**K48-linked tetraubiquitin versus monoubiquitin pull-downs from salicylic acid-treated Arabidopsis thaliana leaves**

Four-week-old Arabidopsis plants were sprayed with 0.5 mM salicylic acid, the main defence hormone against biotrophic pathogens, and leaves were harvested 24 h later. Leaf extracts were incubated with beads bearing K48-linked tetraubiquitin or, as a control, monoubiquitin. K48 chains mark proteins for proteasomal degradation, so proteins captured by them are candidate readers of this signal.

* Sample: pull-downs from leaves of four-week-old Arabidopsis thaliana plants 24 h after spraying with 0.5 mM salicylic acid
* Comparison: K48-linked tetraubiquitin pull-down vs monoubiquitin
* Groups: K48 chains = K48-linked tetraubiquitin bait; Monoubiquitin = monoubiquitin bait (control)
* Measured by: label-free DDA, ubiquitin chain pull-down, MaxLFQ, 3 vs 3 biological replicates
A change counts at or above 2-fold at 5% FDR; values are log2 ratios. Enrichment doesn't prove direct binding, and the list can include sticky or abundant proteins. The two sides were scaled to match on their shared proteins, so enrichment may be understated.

Of 646 proteins compared, 51 were enriched.

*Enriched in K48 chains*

| gene | accession | name | log2 fold change | replicates agreeing |
| --- | --- | --- | --- | --- |
| RICE2 | Q9FNG3 | Protein RISC-INTERACTING CLEARING 3'-5' EXORIBONUCLEASE 2 | +4.5 | 3/3 |
| RICE1 | Q9SF21 | Protein RISC-INTERACTING CLEARING 3'-5' EXORIBONUCLEASE 1 | +3.7 | 3/3 |
| CAT2 | P25819 | Catalase-2 | +3.1 | 3/3 |
| CAT1 | Q96528 | Catalase-1 | +2.8 | 3/3 |
| At1g29670 | Q9C7N4 | GDSL esterase/lipase At1g29670 | +2.3 | 3/3 |
| CAT3 | Q42547 | Catalase-3 | +2.3 | 3/3 |
| TAF15B | Q94KD0 | Transcription initiation factor TFIID subunit 15b | +1.9 | 3/3 |
| RBP45B | Q9SAB3 | Polyadenylate-binding protein RBP45B | +1.9 | 3/3 |
| RH11 | Q8LA13 | DEAD-box ATP-dependent RNA helicase 11 | +1.5 | 3/3 |
| PSBQ1 | Q9XFT3 | Oxygen-evolving enhancer protein 3-1, chloroplastic | +1.5 | 3/3 |
| At2g37660 | O80934 | Uncharacterized protein At2g37660, chloroplastic | +1.5 | 3/3 |
| SDH | Q9FJ95 | Sorbitol dehydrogenase | +1.4 | 3/3 |
| HPR | Q9C9W5 | Glycerate dehydrogenase HPR, peroxisomal | +1.3 | 3/3 |
| PAE7 | Q940J8 | Pectin acetylesterase 7 | +1.3 | 3/3 |
| SDH1-1 | O82663 | Succinate dehydrogenase [ubiquinone] flavoprotein subunit 1, mitochondrial | +1.3 | 3/3 |
| KAB1 | O23016 | Probable voltage-gated potassium channel subunit beta | +1.3 | 3/3 |
| CP29B | Q9ZUU4 | RNA-binding protein CP29B, chloroplastic | +1.3 | 3/3 |
| BAS1 | Q96291 | 2-Cys peroxiredoxin BAS1, chloroplastic | +1.3 | 3/3 |
| FBA2 | Q944G9 | Fructose-bisphosphate aldolase 2, chloroplastic | +1.2 | 3/3 |
| RPS9 | Q9XJ27 | Small ribosomal subunit protein uS9c | +1.2 | 3/3 |
| At5g58330 | Q8H1E2 | Malate dehydrogenase [NADP], chloroplastic | +1.2 | 3/3 |
| At3g07010 | Q9M8Z8 | Probable pectate lyase 8 | +1.2 | 3/3 |
| ALDH2B4 | Q9SU63 | Aldehyde dehydrogenase family 2 member B4, mitochondrial | +1.2 | 3/3 |
| RBCS-2B | P10797 | Ribulose bisphosphate carboxylase small subunit 2B, chloroplastic | +1.2 | 3/3 |
| UEV1D | Q9SVD7 | Ubiquitin-conjugating enzyme E2 variant 1D | +1.1 | 3/3 |
| CYP20-3 | P34791 | Peptidyl-prolyl cis-trans isomerase CYP20-3, chloroplastic | +1.1 | 3/3 |
| CYP26-2 | F4HTT6 | Peptidyl-prolyl cis-trans isomerase CYP26-2, chloroplastic | +1.1 | 3/3 |
| NIT1 | P32961 | Nitrilase 1 | +1.0 | 3/3 |
| At2g14610 | P33154 | Pathogenesis-related protein 1 | +1.0 | 3/3 |
| NTF2B | Q9C7F5 | Nuclear transport factor 2B | +1.0 | 3/3 |
| GGAT1 | Q9LR30 | Glutamate--glyoxylate aminotransferase 1 | +1.0 | 3/3 |

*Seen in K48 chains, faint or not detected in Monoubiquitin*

| gene | protein id | description | replicates detected |
| --- | --- | --- | --- |
| WHY3 | Q66GR6 | Single-stranded DNA-binding protein WHY3, chloroplastic | 3/3 |
| rpl36 | P62117 | Large ribosomal subunit protein bL36c | 3/3 |
| DRT112 | P42699 | Plastocyanin major isoform, chloroplastic | 3/3 |
| AED3 | O04496 | Aspartyl protease AED3 | 3/3 |
| UCRY | Q94K78 | Cytochrome b-c1 complex subunit 10, mitochondrial | 3/3 |
| SBE2.2 | Q9LZS3 | 1,4-alpha-glucan-branching enzyme 2-2, chloroplastic/amyloplastic | 3/3 |
| CLPR4 | Q8LB10 | ATP-dependent Clp protease proteolytic subunit-related protein 4, chloroplastic | 3/3 |
| At5g13450 | Q96251 | ATP synthase subunit O, mitochondrial | 3/3 |
| ASE2 | Q9STG9 | Amidophosphoribosyltransferase 2, chloroplastic | 3/3 |
| ARGAH2 | Q9ZPF5 | Arginase 2, chloroplastic/mitochondrial | 3/3 |
| DAPF | Q9LFG2 | Diaminopimelate epimerase, chloroplastic | 3/3 |
| LHCB4.1 | Q07473 | Chlorophyll a-b binding protein CP29.1, chloroplastic | 3/3 |
| CPX1 | Q9LR75 | Coproporphyrinogen-III oxidase 1, chloroplastic | 3/3 |
| GRXS15 | Q8LBK6 | Monothiol glutaredoxin-S15, mitochondrial | 3/3 |
| TL29 | P82281 | Thylakoid lumenal 29 kDa protein, chloroplastic | 3/3 |
| CP12-1 | O22914 | Calvin cycle protein CP12-1, chloroplastic | 3/3 |
| XTH7 | Q8LER3 | Probable xyloglucan endotransglucosylase/hydrolase protein 7 | 3/3 |
| GPX1 | P52032 | Phospholipid hydroperoxide glutathione peroxidase 1, chloroplastic | 3/3 |
| CCH | O82089 | Copper transport protein CCH | 3/3 |
| At5g02240 | Q94EG6 | Uncharacterized protein At5g02240 | 3/3 |

RICE2 and RICE1, both RNA exonucleases, lead the list, followed by the three catalases. The ubiquitin-conjugating enzyme variant UEV1D is also enriched. A number of abundant chloroplast and mitochondrial proteins are quantified only with the chain bait; these may partly reflect weaker detection in the control pull-downs rather than genuine chain binding.